# Eukaryotic translation initiation factor 2 subunit 2 (EIF2S2) in Homo sapiens [P20042] (entries 1 to 285 of 1142)

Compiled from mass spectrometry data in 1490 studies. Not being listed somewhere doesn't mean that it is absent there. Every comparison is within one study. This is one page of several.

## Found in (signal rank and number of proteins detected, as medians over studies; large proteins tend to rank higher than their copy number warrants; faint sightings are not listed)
• RC-K8 cells | #140 of 7800 (1 study)
• HaCaT cells (Homo sapiens with Human alphaherpesvirus 1) | #160 of 5800 (1 study)
• SGBS preadipocytes | #110 of 2600 (1 study)
• Flp-In T-REx 293 cells | #200 of 8300 (1 study)
• bladder cancer cell lines | #160 of 4900 (1 study)
• cultured breast cell line | #200 of 6900 (1 study)
• NCI-H929 cells | #230 of 8500 (1 study)
• urothelial cells (Homo sapiens with BK polyomavirus) | #230 of 7500 (1 study)
• urothelial cells | #230 of 7500 (1 study)
• kidney tubular epithelial cells | #260 of 9200 (1 study)
• HFFF2 cells (Homo sapiens with Human betaherpesvirus 5) | #230 of 6800 (1 study)
• fibroblasts (Homo sapiens with Murine respirovirus) | #240 of 7300 (1 study)
• urothelial tumoroids | #190 of 3800 (1 study)
• lymphoma cell lines | #290 of 9100 (1 study)
• 1321N1 cells | #320 of 11000 (1 study)
• RD cells (Homo sapiens with Enterovirus A71) | #160 of 2600 (1 study)
• tumor pericytes | #250 of 5600 (1 study)
• mammary epithelial and breast cancer cell lines | #220 of 4300 (1 study)
• renal proximal tubular epithelial cells | #290 of 7500 (1 study)
• pancreatic cancer cells | #270 of 6300 (3 studies, 240 to 690)
• SW1990 cells | #290 of 7000 (1 study)
• SCC61 cells | #200 of 3300 (1 study)
• KMS-34 cells | #240 of 4700 (1 study)
• OECM-1 cells | #300 of 6700 (1 study)
• renal proximal tubular epithelial cells (Homo sapiens with BK polyomavirus) | #310 of 7500 (1 study)
• HFFF2 cells | #300 of 6700 (1 study)
• OCI-Ly1 cells | #330 of 7900 (1 study)
• fibroblasts (Homo sapiens with human cytomegalovirus) | #300 of 6600 (1 study)
• ovarian clear cell carcinoma cells | #300 of 6100 (1 study)
• SUIT-2.028 cells | #160 of 1700 (1 study)
• naive pluripotent stem cells | #260 of 4300 (1 study)
• SNU-C5 cells | #360 of 8000 (1 study)
• SK-MEL-147 cells | #370 of 8000 (1 study)
• HFFF-TERT fibroblasts (Homo sapiens with Vaccinia virus) | #340 of 6900 (2 studies, 190 to 500)
• luminal progenitor cells | #320 of 5800 (1 study)
• SNU-C5 cells (Homo sapiens with Escherichia coli) | #400 of 9100 (1 study)
• H1688 cells | #200 of 2200 (1 study)
• SW480 and SW620 cells | #250 of 3700 (1 study)
• cholangiocytes | #370 of 7500 (1 study)
• NCI-H1568 cells | #360 of 7200 (1 study)
• HFFF-TERT fibroblasts | #360 of 6900 (2 studies, 210 to 500)
• T2 cells | #300 of 4700 (1 study)
• urothelial tumor cells | #270 of 3700 (1 study)
• placenta barrier model | #380 of 7000 (1 study)
• TEX cells | #370 of 6800 (1 study)
• Kasumi-1 cells | #300 of 4500 (3 studies, 210 to 650)
• OCI-AML2 cells | #330 of 5200 (2 studies, 190 to 460)
• A549 cells (Homo sapiens with Simian adenovirus Y25 with Severe acute respiratory syndrome coronavirus 2) | #370 of 6400 (1 study)
• fibroblasts (Homo sapiens with Human betaherpesvirus 5) | #400 of 6900 (1 study)
• LS180 cells | #500 of 11000 (1 study)
• HFFF-TERT fibroblasts (Homo sapiens with Human betaherpesvirus 5) | #410 of 7000 (2 studies, 220 to 590)
• SNU-423 cells | #400 of 6600 (1 study)
• Hs 578T cells | #370 of 5600 (2 studies, 360 to 370)
• PC-3 and PC-3M cells | #250 of 2600 (1 study)
• MDA-MB-436 cells | #200 of 1600 (1 study)
• KM12 cells | #370 of 5500 (2 studies, 230 to 500)
• neural stem cells | #460 of 8400 (2 studies, 300 to 620)
• SCC13 cells | #340 of 4400 (1 study)
• MM6 cells | #400 of 5900 (1 study)
• Burkitt lymphoma tumor | #360 of 4900 (1 study)
• JJN-3 cells | #470 of 8400 (1 study)
• 451Lu cells | #320 of 4000 (1 study)
• NCI-H660 cells | #500 of 9500 (1 study)
• VL-17A cells | #410 of 6100 (1 study)
• LM2 cells | #450 of 7400 (1 study)
• BLM cells | #460 of 7700 (1 study)
• 143B cells | #360 of 4500 (1 study)
• gastric cancer cell lines | #470 of 7500 (1 study)
• KBM-7 cells | #470 of 7500 (1 study)
• telencephalic organoids | #420 of 5900 (1 study)
• RPMI-8226 cells | #430 of 6200 (2 studies, 310 to 550)
• A431 cells | #430 of 6200 (4 studies, 360 to 760)
• AC16 cells (Homo sapiens with Severe acute respiratory syndrome coronavirus 2) | #360 of 4400 (1 study)
• JeKo-1 cells | #410 of 5500 (1 study)
• SU.86.86 cells | #490 of 7900 (1 study)
• A549-hACE2 cells (Homo sapiens with Severe acute respiratory syndrome coronavirus 2) | #460 of 6700 (1 study)
• WM239A cells | #470 of 7200 (1 study)
• A549-hACE2 cells | #470 of 6700 (1 study)
• SK-MEL-2 cells | #460 of 6600 (1 study)
• dermal lymphatic endothelial cells | #390 of 4600 (1 study)
• NCI-H2030 cells | #430 of 5600 (2 studies, 380 to 480)
• SIG-M5 cells | #440 of 5800 (1 study)
• U937 cells | #420 of 5400 (6 studies, 140 to 720)
• SW480 cells | #470 of 6500 (9 studies, middle half 350 to 790)
• lymphoblastoid cells | #350 of 3600 (2 studies, 310 to 390)
• BT-549 cells | #450 of 5900 (4 studies, 320 to 460)
• MRC-5 cells (Homo sapiens with Simian adenovirus Y25 with Severe acute respiratory syndrome coronavirus 2) | #450 of 5900 (1 study)
• KM12C cells | #490 of 6800 (1 study)
• OMM2.5 cells | #340 of 3400 (1 study)
• MIA PaCa-2 cells | #430 of 5100 (13 studies, middle half 360 to 640)
• Caco-2 cells (Homo sapiens with Severe acute respiratory syndrome coronavirus 2) | #430 of 5100 (4 studies, 290 to 590)
• A1847 cells | #400 of 4400 (1 study)
• COR-L24 cells | #560 of 8500 (1 study)
• A549 cells (Homo sapiens with Human adenovirus C serotype 5) | #450 of 5600 (1 study)
• T-REx-293 cells | #510 of 7100 (2 studies, 410 to 620)
• A375R cells | #460 of 5600 (1 study)
• MCF7-TR cells | #220 of 1300 (1 study)
• NALM-6 cells | #560 of 8100 (1 study)
• Mono-Mac-6 cells | #480 of 6000 (1 study)
• QBI-293 cells | #520 of 7000 (1 study)
• brain endothelial cells | #580 of 8500 (1 study)
• A549 cells | #490 of 6200 (33 studies, middle half 380 to 590)
• meibomian gland carcinoma cells | #390 of 3800 (1 study)
• fibroblasts | #480 of 5700 (6 studies, 250 to 1000)
• MD55A3 cells | #550 of 7700 (1 study)
• NCI-H1975 cells | #470 of 5500 (2 studies, 330 to 600)
• MFM223 and MDA-MB-231 cells | #540 of 6900 (1 study)
• A375 cells | #480 of 5600 (16 studies, middle half 420 to 560)
• UM-UC-3 cells | #410 of 4100 (2 studies, 380 to 440)
• SK-MEL-28 cells | #540 of 7000 (2 studies, 450 to 630)
• KM12SM cells | #530 of 6700 (1 study)
• EOL-1 cells | #500 of 5900 (1 study)
• PL-21 cells | #490 of 5700 (1 study)
• lung endothelial cells | #600 of 8500 (1 study)
• DU145 cells | #510 of 6200 (2 studies, 380 to 650)
• KCNR cells | #610 of 8700 (1 study)
• THP-1 cells (Homo sapiens with Semliki Forest virus) | #460 of 4900 (1 study)
• RKO cells | #470 of 5200 (9 studies, middle half 240 to 570)
• bone marrow-derived mesenchymal stromal cells | #170 of 650 (1 study)
• KG-1a cells | #510 of 6000 (1 study)
• trophectoderm-like cells | #610 of 8600 (1 study)
• stem cell-derived cerebral organoids | #490 of 5600 (1 study)
• T47D cells | #430 of 4300 (8 studies, middle half 360 to 510)
• HK-2 cells (Homo sapiens with Severe acute respiratory syndrome coronavirus 2) | #440 of 4300 (1 study)
• K562 cells | #510 of 5900 (23 studies, middle half 430 to 650)
• A673 cells | #510 of 5900 (2 studies, 440 to 590)
• A549 cells (Homo sapiens with Influenza A virus) | #560 of 7100 (4 studies, 410 to 720)
• Ramos cells | #450 of 4500 (5 studies, 360 to 700)
• Calu-3 cells (Homo sapiens with Severe acute respiratory syndrome coronavirus 2) | #580 of 7400 (4 studies, 340 to 790)
• GSC456 glioblastoma stem cells | #560 of 7000 (1 study)
• MOLT-4 cells | #500 of 5600 (2 studies, 410 to 590)
• lung adenocarcinoma cells | #570 of 7100 (2 studies, 300 to 840)
• kidney endothelial cells | #620 of 8500 (1 study)
• Ewing sarcoma xenograft tumors (Homo sapiens with Mus musculus) | #510 of 5600 (1 study)
• H441 cells | #590 of 7600 (3 studies, 380 to 960)
• BT40 cells | #460 of 4600 (1 study)
• SK-HEP-1 cells | #410 of 3600 (1 study)
• Patu-T cells | #360 of 2800 (1 study)
• glioma stem cells | #570 of 7000 (3 studies, 560 to 720)
• UT-7 cells | #520 of 5900 (1 study)
• HFFF-TERT fibroblasts (Homo sapiens with human cytomegalovirus) | #520 of 5800 (1 study)
• A549-ACE2 cells | #520 of 5700 (3 studies, 410 to 800)
• SK-N-SH cells (Homo sapiens with Severe acute respiratory syndrome coronavirus 2) | #470 of 4600 (1 study)
• cultured cancer cells | #630 of 8300 (1 study)
• PSN1 cells | #660 of 8900 (1 study)
• PC-3 cells | #530 of 5800 (10 studies, middle half 400 to 710)
• HAP1 cells | #580 of 7000 (12 studies, middle half 440 to 700)
• hCMEC/D3 cells | #520 of 5500 (2 studies, 430 to 610)
• HEL92.1.7 cells | #530 of 5800 (1 study)
• HCT116 cells | #500 of 5100 (34 studies, middle half 380 to 750)
• N/TERT keratinocytes | #490 of 4700 (1 study)
• HD-MB03 cells | #470 of 4300 (2 studies, 360 to 580)
• SK-BR-3 cells | #540 of 5600 (3 studies, 400 to 800)
• low-grade serous ovarian carcinoma cell lines | #530 of 5500 (1 study)
• SUM159PT cells | #540 of 5600 (6 studies, 210 to 680)
• OCI-AML5 cells | #560 of 5900 (1 study)
• MNT-1 cells | #550 of 5800 (2 studies, 340 to 760)
• iPSC-derived neural cells | #660 of 8300 (1 study)
• H1299 cells | #620 of 7300 (3 studies, 390 to 670)
• liver endothelial cells | #670 of 8400 (1 study)
• MEL202 R625G-DEG cells | #640 of 7900 (1 study)
• Huh7 cells (Homo sapiens with SARS coronavirus) | #580 of 6500 (1 study)
• leukemic stem/progenitor cells | #640 of 7800 (1 study)
• A549-ACE2 cells (Homo sapiens with Severe acute respiratory syndrome coronavirus 2) | #550 of 5700 (3 studies, 450 to 900)
• Huh7 cells | #600 of 6900 (13 studies, middle half 540 to 960)
• cardiac endothelial cells | #670 of 8400 (1 study)
• ML-2 cells | #560 of 5800 (1 study)
• JHOC-5 cells | #600 of 6900 (2 studies, 560 to 640)
• GP2d cells | #580 of 6200 (1 study)
• blood outgrowth endothelial cells | #670 of 8300 (1 study)
• ME-1 cells | #560 of 5800 (1 study)
• AMO-1 cells | #460 of 3900 (2 studies, 220 to 710)
• SQ20B cells | #420 of 3200 (1 study)
• A431/CCKBR cells | #440 of 3500 (1 study)
• BPH1 cells | #290 of 1600 (1 study)
• MDA-MB-231 cells | #480 of 4100 (40 studies, middle half 400 to 660)
• 1BR3-hTERT cells | #640 of 7400 (1 study)
• RS4;11 cells | #560 of 5800 (1 study)
• SET-2 cells | #570 of 5900 (1 study)
• MDA-MB-468 cells | #550 of 5600 (5 studies, 500 to 870)
• HT-1080 cells | #530 of 5000 (5 studies, 360 to 780)
• U-87 MG cells | #540 of 5200 (4 studies, 250 to 720)
• Panc-1 cells | #560 of 5600 (8 studies, middle half 440 to 900)
• AC16 cells | #600 of 6500 (2 studies, 580 to 620)
• embryonic stem cells | #640 of 7200 (5 studies, 510 to 900)
• KG-1 cells | #580 of 6000 (1 study)
• double-positive cells | #570 of 5800 (1 study)
• HPDE cells | #380 of 2500 (1 study)
• OE19 cells | #430 of 3200 (1 study)
• Jurkat cells | #560 of 5600 (19 studies, middle half 500 to 730)
• LN-229 cells | #400 of 2900 (1 study)
• NB4 cells | #530 of 4900 (2 studies, 480 to 580)
• mobilized peripheral blood CD34+ cells | #690 of 8300 (1 study)
• HPNE cells | #530 of 4900 (1 study)
• SKM-1 cells | #590 of 6000 (1 study)
• LNCaP cells | #540 of 5000 (8 studies, middle half 430 to 870)
• HPAF-II cells | #400 of 2700 (3 studies, 360 to 470)
• liver sinusoidal endothelial cells | #630 of 6800 (1 study)
• Huh7 cells (Homo sapiens with Severe acute respiratory syndrome coronavirus 2) | #590 of 5900 (2 studies, 330 to 840)
• HMC3 cells | #690 of 8100 (2 studies, 500 to 880)
• MOLM-13 cells | #530 of 4800 (4 studies, 440 to 840)
• HEK293 Flp-In cells | #710 of 8400 (1 study)
• pluripotent stem cells | #580 of 5600 (1 study)
• CCRF-CEM cells | #460 of 3600 (1 study)
• SiHa cells (Homo sapiens with Human papillomavirus type 16) | #480 of 3900 (1 study)
• Flp-In 293 cells | #680 of 7700 (1 study)
• Calu-3 cells | #670 of 7400 (2 studies, 480 to 850)
• neuroblastoma cells | #400 of 2700 (2 studies, 400 to 410)
• SK-OV-3 cells | #490 of 3900 (5 studies, 220 to 880)
• KM12L4a cells | #580 of 5600 (1 study)
• hTERT RPE-1 cells | #660 of 7100 (3 studies, 630 to 1200)
• epidermis of skin equivalent | #470 of 3700 (1 study)
• ERα-CALUX cells | #540 of 4700 (1 study)
• HUVEC | #610 of 6000 (7 studies, 440 to 1200)
• JSQ-3 cells | #450 of 3300 (1 study)
• 293T cells (Homo sapiens with Severe acute respiratory syndrome coronavirus 2) | #690 of 7600 (1 study)
• OCI-AML3 cells | #520 of 4300 (3 studies, 250 to 550)
• A-498 cells | #580 of 5300 (2 studies, 460 to 700)
• HBEC3-KT cells | #540 of 4600 (1 study)
• neurons | #600 of 5800 (1 study)
• BT-20 cells | #620 of 6000 (2 studies, 490 to 750)
• coronary artery smooth muscle cells | #480 of 3600 (2 studies, 280 to 680)
• aortic smooth muscle cells | #580 of 5300 (1 study)
• skin fibroblasts | #500 of 3900 (10 studies, middle half 360 to 620)
• H226 cells | #450 of 3100 (1 study)
• 3D bone model | #470 of 3300 (1 study)
• ARPE-19 cells | #650 of 6600 (2 studies, 310 to 1000)
• embryoid bodies | #690 of 7200 (1 study)
• Mast97 cells | #750 of 8700 (1 study)
• SD-1 cells | #610 of 5700 (1 study)
• iPSC-derived cardioids | #550 of 4600 (1 study)
• prostate cancer cells | #550 of 4500 (4 studies, 340 to 950)
• DLD-1 cells | #500 of 3800 (9 studies, middle half 440 to 640)
• MCF7 and T47D cells | #700 of 7400 (1 study)
• C-28/I2 cells | #500 of 3800 (1 study)
• iPSC-derived midbrain progenitor cells | #670 of 6700 (1 study)
• MAST109 cells | #770 of 8700 (1 study)
• bone marrow reticulocytes | #340 of 1700 (1 study)
• HepG2 cells | #630 of 5800 (21 studies, middle half 540 to 890)
• neural progenitor cells | #670 of 6500 (4 studies, 420 to 810)
• iPSC-derived cardiomyocyte differentiation culture | #550 of 4400 (1 study)
• osteosarcoma cells | #700 of 7100 (1 study)
• melanoma | #710 of 7300 (3 studies, 550 to 1400)
• WI-38 cells | #420 of 2500 (1 study)
• EGI-1 cells | #630 of 5800 (1 study)
• right atrial appendage | #520 of 3900 (1 study)
• HEK293A cells | #550 of 4400 (1 study)
• Ewing sarcoma cells | #710 of 7300 (1 study)
• Hep3B2.1-7 cells | #680 of 6600 (1 study)
• EA.hy926 cells | #740 of 7900 (2 studies, 490 to 1000)
• SK-N-BE(2) cells | #680 of 6600 (2 studies, 620 to 740)
• 22Rv1 cells | #600 of 5100 (8 studies, middle half 460 to 920)
• OPM-2 cells | #760 of 8100 (1 study)
• valve interstitial cells | #730 of 7600 (1 study)
• 786-O cells | #340 of 1600 (3 studies, 220 to 690)
• exocrine pancreas | #640 of 5800 (2 studies, 460 to 830)
• Merkel cell carcinoma xenograft tumor (Homo sapiens with Mus musculus) | #880 of 11000 (1 study)
• HGEK-16 gingival keratinocytes (Homo sapiens with Aggregatibacter aphrophilus with Aggregatibacter actinomycetemcomitans) | #490 of 3300 (1 study)
• imBMEP-A cells | #500 of 3500 (1 study)
• LNCaP AI cells | #700 of 6700 (1 study)
• cartilage chondrocytes | #480 of 3100 (1 study)
• trophoblast stem cells | #620 of 5200 (2 studies, 440 to 790)
• prostate cancer organoids | #720 of 7100 (1 study)
• H1944 cells | #440 of 2700 (1 study)
• GAMG cells | #720 of 7000 (2 studies, 320 to 1100)
• epithelial cells | #460 of 2900 (1 study)
• Expi293F cells | #510 of 3400 (1 study)
• HaCaT cells | #440 of 2500 (9 studies, middle half 350 to 740)
• giant cell tumor of bone cells | #730 of 7000 (1 study)
• bone marrow plasma cells | #620 of 4900 (2 studies, 260 to 970)
• gingival fibroblasts (Homo sapiens with Human alphaherpesvirus 1) | #630 of 5200 (1 study)
• HGEK-16 gingival keratinocytes (Homo sapiens with Aggregatibacter aphrophilus) | #500 of 3300 (1 study)
• NCH82 cells | #450 of 2600 (1 study)
• hTERT-BJ-5ta fibroblasts | #420 of 2300 (1 study)
• aortic endothelial cells | #690 of 6100 (2 studies, 580 to 800)
• hematopoietic stem cells | #520 of 3500 (1 study)
• THP-1 cells | #590 of 4400 (19 studies, middle half 520 to 750)
• microglia | #750 of 7200 (1 study)
• SUP-T1 cells | #460 of 2700 (2 studies, 440 to 470)
• U1 cells (Homo sapiens with Human immunodeficiency virus 1) | #710 of 6400 (1 study)
• MM.1S cells | #660 of 5600 (8 studies, middle half 590 to 840)
• umbilical vein endothelial cells | #570 of 4100 (6 studies, 430 to 1100)
• H4 neuroglioma cells | #520 of 3500 (1 study)
• T cells | #540 of 3700 (7 studies, 310 to 1300)
• SaOS-2 cells | #650 of 5400 (2 studies, 460 to 850)